rpt3 (26S proteasome regulatory subunit 6B homolog), Schizosaccharomyces pombe [O74894]

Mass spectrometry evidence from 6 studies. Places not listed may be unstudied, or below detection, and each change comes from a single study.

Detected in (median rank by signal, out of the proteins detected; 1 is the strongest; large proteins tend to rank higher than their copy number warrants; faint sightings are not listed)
cultured cells — #430 of 1800 (4 studies, 420 to 570)

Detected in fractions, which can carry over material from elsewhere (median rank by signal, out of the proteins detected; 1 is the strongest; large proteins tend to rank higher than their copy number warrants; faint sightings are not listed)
cultured cells, culture medium — #460 of 2800 (1 study)

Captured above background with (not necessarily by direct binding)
anti-HA pull-downs from fission yeast cells | Ino80-3HA pull-down vs untagged control | 3× (n=3)